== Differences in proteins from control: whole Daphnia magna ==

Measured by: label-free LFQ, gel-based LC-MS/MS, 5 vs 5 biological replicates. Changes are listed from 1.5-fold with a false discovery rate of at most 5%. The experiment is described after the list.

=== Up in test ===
gene_name	description	fold_change	consistent_replicates
APZ42_024553	4-aminobutyrate aminotransferase, mitochondrial	11-fold	5/5
APZ42_017189	Sulfotransferase family cytosolic 1B member	5.9-fold	5/5
APZ42_017195	Dehydrogenase/reductase SDR family member 4	2.9-fold	5/5
APZ42_028520	Bifunctional 3-phosphoadenosine 5-phosphosulfate synthase	2.2-fold	5/5
APZ42_032337	PDZ and LIM domain protein 3	1.5-fold	5/5

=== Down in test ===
id	protein_name	fold_change	consistent_replicates
APZ42_016906	Lipocln_cytosolic_FA-bd_dom domain-containing protein	3.4-fold	5/5
APZ42_022981	Pathogen-related protein	2.7-fold	2/2
APZ42_016912	Lipocln_cytosolic_FA-bd_dom domain-containing protein	1.9-fold	5/5
APZ42_021011	Alpha-amylase	1.9-fold	5/5
APZ42_015376	Beta-klotho	1.9-fold	5/5
APZ42_023529	Eukaryotic translation initiation factor 4E	1.7-fold	5/5
OUZ56_029288	Poly(U)-specific endoribonuclease	1.7-fold	5/5
A0A0P5J5X1	Bm8 interacting protein 2d-4	1.6-fold	5/5

What differed: polystyrene microplastics vs control. Water fleas (Daphnia magna) were kept for a long-term exposure to polystyrene microparticles, which they ingest while filter-feeding, and compared with animals raised under identical standardized conditions without plastic. Whole animals were analysed by label-free mass spectrometry. Exposure to these particles reduces body length and the number of offspring in this species.

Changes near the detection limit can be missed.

Two enzymes of the sulfation route, a cytosolic sulfotransferase and the bifunctional PAPS synthase that makes its sulfate donor, are both higher in exposed animals, pointing to increased phase II conjugation. The mitochondrial 4-aminobutyrate aminotransferase shows the largest rise, while two lipocalin-type fatty-acid-binding proteins and an alpha-amylase are lower. Whole animals were measured, so shifts can also reflect changes in body size, gut content or brood rather than a single tissue.